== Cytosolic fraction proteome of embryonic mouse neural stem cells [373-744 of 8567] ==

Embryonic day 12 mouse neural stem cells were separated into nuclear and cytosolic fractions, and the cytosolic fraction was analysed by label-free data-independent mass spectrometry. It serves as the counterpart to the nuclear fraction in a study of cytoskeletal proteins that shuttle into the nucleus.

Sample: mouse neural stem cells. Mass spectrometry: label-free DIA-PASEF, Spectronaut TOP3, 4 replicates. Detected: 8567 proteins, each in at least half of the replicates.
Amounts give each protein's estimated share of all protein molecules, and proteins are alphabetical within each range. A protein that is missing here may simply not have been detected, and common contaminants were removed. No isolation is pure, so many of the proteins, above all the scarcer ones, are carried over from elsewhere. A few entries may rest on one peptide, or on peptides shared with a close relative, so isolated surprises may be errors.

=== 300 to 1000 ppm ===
gene_name,description,known_location
Aars1,"Alanine--tRNA ligase, cytoplasmic",cytoplasm and nucleus
Abce1,ATP-binding cassette sub-family E member 1,cytoplasm and mitochondrion
Aco2,"Aconitate hydratase, mitochondrial",mitochondrion
Actbl2,Beta-actin-like protein 2,cytoplasm and cytoskeleton
Actn4,Alpha-actinin-4,nucleus and cytoplasm
Actr1a,Alpha-centractin,cytoplasm and cytoskeleton
Actr3,Actin-related protein 3,cytoplasm and cytoskeleton
Adk,Adenosine kinase,nucleus and cytoplasm
Adprh,ADP-ribosylhydrolase ARH1,
Adsl,Adenylosuccinate lyase,
Adss2,Adenylosuccinate synthetase isozyme 2,cytoplasm and mitochondrion
Ahsa1,Activator of 90 kDa heat shock protein ATPase homolog 1,cytoplasm and cytosol
Aimp1,Aminoacyl tRNA synthase complex-interacting multifunctional protein 1,nucleus and cytoplasm
Akr1a1,Aldo-keto reductase family 1 member A1,cytoplasm and cytosol
Ap2b1,AP-2 complex subunit beta,cell membrane and membrane
Api5,Apoptosis inhibitor 5,nucleus and cytoplasm
Aprt,Adenine phosphoribosyltransferase,cytoplasm
Arcn1,Coatomer subunit delta,cytoplasm and Golgi
Arf4,ADP-ribosylation factor 4,Golgi and membrane
Arl3,ADP-ribosylation factor-like protein 3,Golgi and cytoplasm
Arpc1a,Actin-related protein 2/3 complex subunit 1A,cytoplasm and cytoskeleton
Arpc5l,Actin-related protein 2/3 complex subunit 5-like protein,cytoplasm and cytoskeleton
Arpp19,cAMP-regulated phosphoprotein 19,cytoplasm
Atp5f1c,"ATP synthase F(1) complex subunit gamma, mitochondrial",mitochondrion
Atp5pd,"ATP synthase peripheral stalk subunit d, mitochondrial",mitochondrion
Atp6v1b2,"V-type proton ATPase subunit B, brain isoform",apical cell membrane and melanosome
Atxn10,Ataxin-10,cytoplasm and perinuclear region
Atxn2l,Ataxin-2-like protein,membrane and cytoplasm
Bag6,Large proline-rich protein BAG6,cytoplasm and cytosol
Bcat1,"Branched-chain-amino-acid aminotransferase, cytosolic",cytoplasm
Bub3,Mitotic checkpoint protein BUB3,nucleus and chromosome
Bzw2,eIF5-mimic protein 1,cytoplasm
Cab39,Calcium-binding protein 39,cytoplasm
Calr,Calreticulin,endoplasmic reticulum and cytoplasm
Cand2,Cullin-associated NEDD8-dissociated protein 2,nucleus
Capza1,F-actin-capping protein subunit alpha-1,cytoplasm and cytoskeleton
Capza2,F-actin-capping protein subunit alpha-2,
Capzb,F-actin-capping protein subunit beta,cytoplasm and cytoskeleton
Cbr1,Carbonyl reductase [NADPH] 1,cytoplasm
Cbx3,Chromobox protein homolog 3,nucleus
Cct6a,T-complex protein 1 subunit zeta,cytoplasm
Cdc37,Hsp90 co-chaperone Cdc37,cytoplasm
Cdc42,Cell division control protein 42 homolog,cell membrane and midbody
Cdk2,Cyclin-dependent kinase 2,cytoplasm and cytoskeleton
Cdkn2aip,CDKN2A-interacting protein,nucleus and nucleoplasm
Cfl2,Cofilin-2,nucleus and cytoplasm
Clta,Clathrin light chain A,cytoplasmic vesicle membrane and membrane
Cmpk1,UMP-CMP kinase,nucleus and cytoplasm
Cnbp,CCHC-type zinc finger nucleic acid binding protein,nucleus and cytoplasm
Cndp2,Cytosolic non-specific dipeptidase,cytoplasm
Copa,Coatomer subunit alpha,cytoplasm and Golgi
Copb1,Coatomer subunit beta,cytoplasm and Golgi
Cops2,COP9 signalosome complex subunit 2,cytoplasm and nucleus
Cops3,COP9 signalosome complex subunit 3,cytoplasm and nucleus
Coro1c,Coronin-1C,cell membrane and cell projection
Cotl1,Coactosin-like protein,cytoplasm and cytoskeleton
Cox5a,"Cytochrome c oxidase subunit 5A, mitochondrial",mitochondrion
Cpsf6,Cleavage and polyadenylation specificity factor subunit 6,nucleus and nucleoplasm
Crabp2,Cellular retinoic acid-binding protein 2,cytoplasm and endoplasmic reticulum
Crip2,Cysteine-rich protein 2,
Csde1,Cold shock domain-containing protein E1,cytoplasm and stress granule
Csnk2a1,Casein kinase II subunit alpha,nucleus
Ctps1,CTP synthase 1,cytoplasm and cytosol
Cyrib,CYFIP-related Rac1 interactor B,membrane and mitochondrion
Dcps,m7GpppX diphosphatase,cytoplasm and nucleus
Ddx3x,ATP-dependent RNA helicase DDX3X,cell membrane and nucleus
Dhx9,ATP-dependent RNA helicase A,nucleus and nucleoplasm
Dnajc9,DnaJ homolog subfamily C member 9,nucleus and cytoplasm
Dnpep,Aspartyl aminopeptidase,cytoplasm
Drg1,Developmentally-regulated GTP-binding protein 1,nucleus and cytoplasm
Dync1i2,Cytoplasmic dynein 1 intermediate chain 2,cytoplasm and cytoskeleton
Dync1li2,Cytoplasmic dynein 1 light intermediate chain 2,cytoplasm and cytoskeleton
Dynll1,"Dynein light chain 1, cytoplasmic",cytoplasm and cytoskeleton
Edc4,Enhancer of mRNA-decapping protein 4,cytoplasm and p-body
Edf1,Endothelial differentiation-related factor 1,cytoplasm and nucleus
Eef1a2,Elongation factor 1-alpha 2,endoplasmic reticulum
Eftud2,116 kDa U5 small nuclear ribonucleoprotein component,nucleus
Eif2s3x,"Eukaryotic translation initiation factor 2 subunit 3, X-linked",cytoplasm and cytosol
Eif3h,Eukaryotic translation initiation factor 3 subunit H,cytoplasm
Eif3i,Eukaryotic translation initiation factor 3 subunit I,cytoplasm
Eif3k,Eukaryotic translation initiation factor 3 subunit K,nucleus and cytoplasm
Eif4a3,Eukaryotic initiation factor 4A-III,nucleus and cytoplasm
Eif4e,Eukaryotic translation initiation factor 4E,cytoplasm and p-body
Eif4g1,Eukaryotic translation initiation factor 4 gamma 1,cytoplasm and nucleus
Eif4g2,Eukaryotic translation initiation factor 4 gamma 2,
Eif5,Eukaryotic translation initiation factor 5,cytoplasm
Eif5b,Eukaryotic translation initiation factor 5B,cytoplasm
Eif6,Eukaryotic translation initiation factor 6,cytoplasm and nucleus
Elavl1,ELAV-like protein 1,cytoplasm and nucleus
Elob,Elongin-B,nucleus
Eloc,Elongin-C,nucleus
Elp1,Elongator complex protein 1,cytoplasm and nucleus
Elp2,Elongator complex protein 2,cytoplasm and nucleus
Eprs1,Bifunctional glutamate/proline--tRNA ligase,cytoplasm and cytosol
Erh,Enhancer of rudimentary homolog,nucleus
Etf1,Eukaryotic peptide chain release factor subunit 1,cytoplasm
Ewsr1,RNA-binding protein EWS,nucleus and cytoplasm
Fabp7,"Fatty acid-binding protein, brain",cytoplasm
Fam98b,Protein FAM98B,nucleus and cytoplasm
Farsa,Phenylalanine--tRNA ligase alpha subunit,cytoplasm
Farsb,Phenylalanine--tRNA ligase beta subunit,cytoplasm
Fdps,Farnesyl pyrophosphate synthase,cytoplasm
Fen1,Flap endonuclease 1,nucleus and nucleolus
Fhl1,Four and a half LIM domains protein 1,cytoplasm and nucleus
Fkbp5,Peptidyl-prolyl cis-trans isomerase FKBP5,cytoplasm and nucleus
Flnb,Filamin-B,cytoplasm and cell cortex
Gdi1,Rab GDP dissociation inhibitor alpha,cytoplasm and Golgi
Glod4,Glyoxalase domain-containing protein 4,mitochondrion
Gmfb,Glia maturation factor beta,
Got1,"Aspartate aminotransferase, cytoplasmic",cytoplasm
Gps1,COP9 signalosome complex subunit 1,cytoplasm and nucleus
Gspt1,Eukaryotic peptide chain release factor GTP-binding subunit ERF3A,
Gsr,"Glutathione reductase, mitochondrial",mitochondrion and cytoplasm
Gstm5,Glutathione S-transferase Mu 5,cytoplasm
Gsto1,Glutathione S-transferase omega-1,cytoplasm and cytosol
Gtpbp1,GTP-binding protein 1,cytoplasm
H1-1,Histone H1.1,nucleus and chromosome
Hars1,"Histidine--tRNA ligase, cytoplasmic",cytoplasm
Hdgfl2,Hepatoma-derived growth factor-related protein 2,cytoplasm and nucleus
Hdlbp,Vigilin,cytoplasm and nucleus
Hnrnpdl,Heterogeneous nuclear ribonucleoprotein D-like,nucleus and cytoplasm
Hnrnpf,Heterogeneous nuclear ribonucleoprotein F,nucleus and nucleoplasm
Hnrnpm,Heterogeneous nuclear ribonucleoprotein M,nucleus
Hspa14,Heat shock 70 kDa protein 14,cytoplasm and cytosol
Hspa5,Endoplasmic reticulum chaperone BiP,endoplasmic reticulum and melanosome
Hspa9,"Stress-70 protein, mitochondrial",mitochondrion and nucleus
Idh2,"Isocitrate dehydrogenase [NADP], mitochondrial",mitochondrion
Idi1,Isopentenyl-diphosphate Delta-isomerase 1,peroxisome
Igf2bp2,Insulin-like growth factor 2 mRNA-binding protein 2,nucleus and cytoplasm
Igf2bp3,Insulin-like growth factor 2 mRNA-binding protein 3,nucleus and cytoplasm
Ilf2,Interleukin enhancer-binding factor 2,nucleus and nucleolus
Ilf3,Interleukin enhancer-binding factor 3,nucleus and nucleolus
Impa1,Inositol monophosphatase 1,cytoplasm
Ipo4,Importin-4,cytoplasm and nucleus
Ipo9,Importin-9,cytoplasm and nucleus
Itpr2,"Inositol 1,4,5-trisphosphate-gated calcium channel ITPR2",endoplasmic reticulum and cytoplasmic vesicle
Itprip,"Inositol 1,4,5-trisphosphate receptor-interacting protein",cell membrane and nucleus
Kif5b,Kinesin-1 heavy chain,cytoplasm and cytoskeleton
Kif5c,Kinesin heavy chain isoform 5C,cytoplasm and cytoskeleton
Kpna2,Importin subunit alpha-1,cytoplasm and nucleus
Kpna3,Importin subunit alpha-4,cytoplasm and nucleus
Lars1,"Leucine--tRNA ligase, cytoplasmic",cytoplasm
Lig1,DNA ligase 1,nucleus
Lrrc47,Leucine-rich repeat-containing protein 47,
Lta4h,Leukotriene A-4 hydrolase,cytoplasm
Map2,Microtubule-associated protein 2,cytoplasm and cytoskeleton
Map4,Microtubule-associated protein 4,cytoplasm and cytoskeleton
Mat2b,Methionine adenosyltransferase 2 subunit beta,
Msh2,DNA mismatch repair protein Msh2,nucleus and chromosome
Msh6,DNA mismatch repair protein Msh6,nucleus and chromosome
Msn,Moesin,cell membrane and cytoplasm
Mtap,S-methyl-5'-thioadenosine phosphorylase,cytoplasm and nucleus
Naa50,N-alpha-acetyltransferase 50,cytoplasm and nucleus
Nans,N-acetylneuraminate-9-phosphate synthase,cytoplasm
Nars1,"Asparagine--tRNA ligase, cytoplasmic",cytoplasm
Ncapd2,Condensin complex subunit 1,nucleus and cytoplasm
Nmral1,NmrA-like family domain-containing protein 1,cytoplasm and perinuclear region
Npepps,Puromycin-sensitive aminopeptidase,cytoplasm and cytosol
Nsfl1c,NSFL1 cofactor p47,nucleus and Golgi
Nudt21,Cleavage and polyadenylation specificity factor subunit 5,nucleus and cytoplasm
Nutf2,Nuclear transport factor 2,cytoplasm and cytosol
Ogt,UDP-N-acetylglucosamine--peptide N-acetylglucosaminyltransferase 110 kDa subunit,cytoplasm and nucleus
Otub1,Ubiquitin thioesterase OTUB1,cytoplasm
Oxsr1,Serine/threonine-protein kinase OSR1,cytoplasm
P4hb,Protein disulfide-isomerase,endoplasmic reticulum and melanosome
Pabpn1,Polyadenylate-binding protein 2,cytoplasm and nucleus
Paip1,Polyadenylate-binding protein-interacting protein 1,cytoplasm
Pak2,Serine/threonine-protein kinase PAK 2,cytoplasm and nucleus
Parp1,Poly [ADP-ribose] polymerase 1,chromosome and nucleus
Pbk,Lymphokine-activated killer T-cell-originated protein kinase,
Pdap1,28 kDa heat- and acid-stable phosphoprotein,
Pdcd4,Programmed cell death protein 4,nucleus and cytoplasm
Pdcd5,Programmed cell death protein 5,
Pdia6,Protein disulfide-isomerase A6,endoplasmic reticulum and cell membrane
Pds5b,Sister chromatid cohesion protein PDS5 homolog B,nucleus
Pfas,Phosphoribosylformylglycinamidine synthase,cytoplasm
Pfdn2,Prefoldin subunit 2,nucleus and cytoplasm
Phb1,Prohibitin 1,mitochondrion and nucleus
Pin4,Peptidyl-prolyl cis-trans isomerase NIMA-interacting 4,nucleus and nucleolus
Plec,Plectin,cytoplasm and cytoskeleton
Pnp,Purine nucleoside phosphorylase,cytoplasm
Ppa1,Inorganic pyrophosphatase,cytoplasm
Ppm1g,Protein phosphatase 1G,nucleus and membrane
Ppp1ca,Serine/threonine-protein phosphatase PP1-alpha catalytic subunit,cytoplasm and nucleus
Ppp1cb,Serine/threonine-protein phosphatase PP1-beta catalytic subunit,cytoplasm and nucleus
Ppp2r2a,Serine/threonine-protein phosphatase 2A 55 kDa regulatory subunit B alpha isoform,
Prep,Prolyl endopeptidase,cytoplasm
Prpf19,Pre-mRNA-processing factor 19,nucleus and nucleoplasm
Prps1,Ribose-phosphate pyrophosphokinase 1,
Psmb1,Proteasome subunit beta type-1,cytoplasm and nucleus
Psmb2,Proteasome subunit beta type-2,cytoplasm and nucleus
Psmb4,Proteasome subunit beta type-4,cytoplasm and nucleus
Psmb6,Proteasome subunit beta type-6,cytoplasm and nucleus
Psmc1,26S proteasome regulatory subunit 4,cytoplasm and nucleus
Psmc4,26S proteasome regulatory subunit 6B,cytoplasm and nucleus
Psmd11,26S proteasome non-ATPase regulatory subunit 11,
Psmd12,26S proteasome non-ATPase regulatory subunit 12,
Psmd13,26S proteasome non-ATPase regulatory subunit 13,
Psmd14,26S proteasome non-ATPase regulatory subunit 14,
Psmd4,26S proteasome non-ATPase regulatory subunit 4,
Psmd6,26S proteasome non-ATPase regulatory subunit 6,
Psmd8,26S proteasome non-ATPase regulatory subunit 8,
Psme1,Proteasome activator complex subunit 1,
Psme3,Proteasome activator complex subunit 3,nucleus and cytoplasm
Ptbp2,Polypyrimidine tract-binding protein 2,nucleus
Pygb,"Glycogen phosphorylase, brain form",
Pym1,Partner of Y14 and mago,cytoplasm and nucleus
Qars1,Glutamine--tRNA ligase,cytoplasm and cytosol
Rab14,Ras-related protein Rab-14,recycling endosome and early endosome membrane
Rad54b,DNA repair and recombination protein RAD54B,nucleus
Rbbp4,Histone-binding protein RBBP4,nucleus and chromosome
Rbm3,RNA-binding protein 3,nucleus and cytoplasm
Rbm8a,RNA-binding protein 8A,nucleus and cytoplasm
Rbx1,E3 ubiquitin-protein ligase RBX1,cytoplasm and nucleus
Rdx,Radixin,cell membrane and cytoplasm
Recql5,ATP-dependent DNA helicase Q5,nucleus and nucleoplasm
Ric1,Guanine nucleotide exchange factor subunit RIC1,cytoplasm and cytosol
Rpa1,Replication protein A 70 kDa DNA-binding subunit,nucleus and pml body
Rpa2,Replication protein A 32 kDa subunit,nucleus and pml body
Rpl22l1,Ribosomal protein eL22-like 1,
Rpl34,Large ribosomal subunit protein eL34,cytoplasm and cytosol
Rpl37a,Large ribosomal subunit protein eL43,cytoplasm
Rps27,Small ribosomal subunit protein eS27,cytoplasm and nucleus
Rps27a,Ubiquitin-ribosomal protein eS31 fusion protein,cytoplasm and nucleus
Rps29,Small ribosomal subunit protein uS14,cytoplasm and cytosol
Rtcb,RNA-splicing ligase RtcB homolog,nucleus and cytoplasm
Sarnp,SAP domain-containing ribonucleoprotein,nucleus
Scrn2,Secernin-2,
Sephs1,"Selenide, water dikinase 1",cell membrane and nucleus
Septin11,Septin-11,cytoplasm and cytoskeleton
Septin7,Septin-7,cytoplasm and chromosome
Septin9,Septin-9,cytoplasm and cytoskeleton
Serpinh1,Serpin H1,endoplasmic reticulum
Sf3b3,Splicing factor 3B subunit 3,nucleus
Sfpq,"Splicing factor, proline- and glutamine-rich",nucleus and cytoplasm
Sfr1,Swi5-dependent recombination DNA repair protein 1 homolog,nucleus
Sfrp1,Secreted frizzled-related protein 1,secreted
Slc25a3,Solute carrier family 25 member 3,mitochondrion
Slc25a4,ADP/ATP translocase 1,mitochondrion and membrane
Smap,Small acidic protein,
Smc2,Structural maintenance of chromosomes protein 2,nucleus and cytoplasm
Smc4,Structural maintenance of chromosomes protein 4,nucleus and cytoplasm
Snd1,Staphylococcal nuclease domain-containing protein 1,cytoplasm and nucleus
Snrnp200,U5 small nuclear ribonucleoprotein 200 kDa helicase,nucleus
Snrpa1,U2 small nuclear ribonucleoprotein A',nucleus
Snrpd2,Small nuclear ribonucleoprotein Sm D2,cytoplasm and cytosol
Snrpe,Small nuclear ribonucleoprotein E,cytoplasm and cytosol
Spag5,Sperm-associated antigen 5,cytoplasm and cytoskeleton
Spr,Sepiapterin reductase,cytoplasm
Srrm1,Serine/arginine repetitive matrix protein 1,nucleus
Srrm2,Serine/arginine repetitive matrix protein 2,nucleus
Srrt,Serrate RNA effector molecule homolog,nucleus and nucleoplasm
Srsf4,Serine/arginine-rich splicing factor 4,nucleus
Strap,Serine-threonine kinase receptor-associated protein,cytoplasm and nucleus
Sugt1,Protein SGT1 homolog,cytoplasm and nucleus
Tango2,Transport and Golgi organization 2 homolog,cytoplasm and mitochondrion
Tars1,"Threonine--tRNA ligase 1, cytoplasmic",cytoplasm
Tbca,Tubulin-specific chaperone A,cytoplasm and cytoskeleton
Tnfaip8l1,Tumor necrosis factor alpha-induced protein 8-like protein 1,cytoplasm
Tnpo1,Transportin-1,cytoplasm and nucleus
Tpp2,Tripeptidyl-peptidase 2,cytoplasm and nucleus
Tra2b,Transformer-2 protein homolog beta,nucleus
Trmt112,Multifunctional methyltransferase subunit TRM112-like protein,nucleus and nucleoplasm
Tsn,Translin,cytoplasm and nucleus
Ttll12,Tubulin--tyrosine ligase-like protein 12,cytoplasm and midbody
Ttn,Titin,cytoplasm and nucleus
Txn,Thioredoxin,nucleus and cytoplasm
U2af2,Splicing factor U2AF 65 kDa subunit,nucleus
Uba1y,Ubiquitin-like modifier-activating enzyme 1 Y,
Ube2i,SUMO-conjugating enzyme UBC9,nucleus and cytoplasm
Ube2l3,Ubiquitin-conjugating enzyme E2 L3,nucleus and cytoplasm
Ube2m,NEDD8-conjugating enzyme Ubc12,
Ube2n,Ubiquitin-conjugating enzyme E2 N,nucleus and cytoplasm
Ubqln2,Ubiquilin-2,cytoplasm and nucleus
Uchl3,Ubiquitin carboxyl-terminal hydrolase isozyme L3,cytoplasm
Umps,Uridine 5'-monophosphate synthase,
Usp10,Ubiquitin carboxyl-terminal hydrolase 10,cytoplasm and nucleus
Usp14,Ubiquitin carboxyl-terminal hydrolase 14,cytoplasm and cell membrane
Vat1,Synaptic vesicle membrane protein VAT-1 homolog,cytoplasm and mitochondrion
Vbp1,Prefoldin subunit 3,cytoplasm and nucleus
Vps35,Vacuolar protein sorting-associated protein 35,cytoplasm and membrane
Wars1,"Tryptophan--tRNA ligase, cytoplasmic",cytoplasm
Wdr1,WD repeat-containing protein 1,cytoplasm and cytoskeleton
Wdr77,Methylosome protein WDR77,nucleus and cytoplasm
Xpo1,Exportin-1,cytoplasm and nucleus
Xpo5,Exportin-5,nucleus and cytoplasm
Yars1,"Tyrosine--tRNA ligase, cytoplasmic",cytoplasm and nucleus
Ybx3,Y-box-binding protein 3,cytoplasm and nucleus
Zc3h15,Zinc finger CCCH domain-containing protein 15,cytoplasm and nucleus
Znf207,BUB3-interacting and GLEBS motif-containing protein ZNF207,nucleus and chromosome
Zranb2,Zinc finger Ran-binding domain-containing protein 2,nucleus

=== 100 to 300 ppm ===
symbol,protein_name,known_location
Abcf2,ATP-binding cassette sub-family F member 2,
Aco1,Cytoplasmic aconitate hydratase,cytoplasm and cytosol
Acp1,Low molecular weight phosphotyrosine protein phosphatase,cytoplasm
Actn1,Alpha-actinin-1,cytoplasm and cytoskeleton
Ak2,"Adenylate kinase 2, mitochondrial",mitochondrion
Akr1b1,Aldo-keto reductase family 1 member B1,cytoplasm
Anxa5,Annexin A5,
Ap2m1,AP-2 complex subunit mu,cell membrane and membrane
Atp6v1a,V-type proton ATPase catalytic subunit A,cytoplasm and cytosol
Bccip,BRCA2 and CDKN1A-interacting protein,nucleus and cytoplasm
Btf3,Transcription factor BTF3,cytoplasm and nucleus
C1qbp,"Complement component 1 Q subcomponent-binding protein, mitochondrial",mitochondrion and nucleus
Ccar2,Cell cycle and apoptosis regulator protein 2,nucleus and cytoplasm
Cdc16,Cell division cycle protein 16 homolog,
Cdk4,Cyclin-dependent kinase 4,cytoplasm and nucleus
Commd4,COMM domain-containing protein 4,cytoplasm and nucleus
Copb2,Coatomer subunit beta',cytoplasm and cytosol
Cops4,COP9 signalosome complex subunit 4,cytoplasm and nucleus
Copz1,Coatomer subunit zeta-1,cytoplasm and Golgi
Cox4i1,"Cytochrome c oxidase subunit 4 isoform 1, mitochondrial",mitochondrion
Cox6c,Cytochrome c oxidase subunit 6C,mitochondrion
Cpne1,Copine-1,nucleus and cytoplasm
Csnk2b,Casein kinase II subunit beta,nucleus
Dbi,Acyl-CoA-binding protein,endoplasmic reticulum and Golgi
Dctn2,Dynactin subunit 2,cytoplasm and cytoskeleton
Dnm1l,Dynamin-1-like protein,cytoplasm and cytosol
Ferry3,FERRY endosomal RAB5 effector complex subunit 3,cytoplasm and early endosome
Gna11,Guanine nucleotide-binding protein subunit alpha-11,cell membrane and cytoplasm
Hat1,Histone acetyltransferase type B catalytic subunit,nucleus and mitochondrion
Hnrnpul2,Heterogeneous nuclear ribonucleoprotein U-like protein 2,nucleus
Inpp5f,Phosphatidylinositide phosphatase SAC2,membrane and clathrin-coated pit
Khdrbs1,"KH domain-containing, RNA-binding, signal transduction-associated protein 1",nucleus and cytoplasm
Klc1,Kinesin light chain 1,cell projection and growth cone
Lasp1,LIM and SH3 domain protein 1,cytoplasm and cell cortex
Lsm6,U6 snRNA-associated Sm-like protein LSm6,cytoplasm and nucleus
Luc7l2,Putative RNA-binding protein Luc7-like 2,nucleus and nucleoplasm
Map1s,Microtubule-associated protein 1S,nucleus and cytoplasm
Map7d1,MAP7 domain-containing protein 1,cytoplasm and cytoskeleton
Mapk3,Mitogen-activated protein kinase 3,cytoplasm and nucleus
Mcmbp,Mini-chromosome maintenance complex-binding protein,nucleus
Metap2,Methionine aminopeptidase 2,cytoplasm
Mrto4,mRNA turnover protein 4 homolog,nucleus and nucleolus
Naa15,"N-alpha-acetyltransferase 15, NatA auxiliary subunit",cytoplasm and nucleus
Nrdc,Nardilysin,mitochondrion and cell projection
Nsun2,RNA cytosine C(5)-methyltransferase NSUN2,nucleus and nucleolus
Oat,"Ornithine aminotransferase, mitochondrial",mitochondrion
Oga,Protein O-GlcNAcase,cytoplasm and nucleus
Pfdn6,Prefoldin subunit 6,
Phb2,Prohibitin-2,mitochondrion and cytoplasm
Pold1,DNA polymerase delta catalytic subunit,nucleus
Ppib,Peptidyl-prolyl cis-trans isomerase B,endoplasmic reticulum and melanosome
Ppme1,Protein phosphatase methylesterase 1,
Ppp1cc,Serine/threonine-protein phosphatase PP1-gamma catalytic subunit,cytoplasm and nucleus
Ppp1r7,Protein phosphatase 1 regulatory subunit 7,nucleus
Psmd5,26S proteasome non-ATPase regulatory subunit 5,
Pwp1,Periodic tryptophan protein 1 homolog,nucleus and nucleolus
Pycr3,Pyrroline-5-carboxylate reductase 3,cytoplasm
Qdpr,Dihydropteridine reductase,
Qki,KH domain-containing RNA-binding protein QKI,cytoplasm and nucleus
Ranbp3,Ran-binding protein 3,cytoplasm and nucleus
Rbbp7,Histone-binding protein RBBP7,nucleus
Rfc3,Replication factor C subunit 3,nucleus
Rpl10,Large ribosomal subunit protein uL16,cytoplasm
Samhd1,Deoxynucleoside triphosphate triphosphohydrolase SAMHD1,nucleus and chromosome
Sart3,"Spliceosome associated factor 3, U4/U6 recycling protein",nucleus and nucleoplasm
Sdf2l1,Stromal cell-derived factor 2-like protein 1,endoplasmic reticulum
Shank3,SH3 and multiple ankyrin repeat domains protein 3,cytoplasm and synapse
Shmt2,"Serine hydroxymethyltransferase, mitochondrial",mitochondrion and cytoplasm
Snrpd1,Small nuclear ribonucleoprotein Sm D1,cytoplasm and cytosol
Snrpg,Small nuclear ribonucleoprotein G,cytoplasm and cytosol
Thop1,Thimet oligopeptidase,cytoplasm
Thrap3,Thyroid hormone receptor-associated protein 3,nucleus and nucleoplasm
Tuba1c,Tubulin alpha-1C chain,cytoplasm and cytoskeleton
Tubb2a,Tubulin beta-2A chain,cytoplasm and cytoskeleton
Txndc9,Thioredoxin domain-containing protein 9,cytoplasm and nucleus
Uba6,Ubiquitin-like modifier-activating enzyme 6,
Ubqln1,Ubiquilin-1,nucleus and cytoplasm
Usp7,Ubiquitin carboxyl-terminal hydrolase 7,nucleus and cytoplasm
Vcan,Versican core protein,secreted and extracellular space
Wdr6,tRNA (34-2'-O)-methyltransferase regulator WDR6,cytoplasm
Ythdf2,YTH domain-containing family protein 2,cytoplasm and cytosol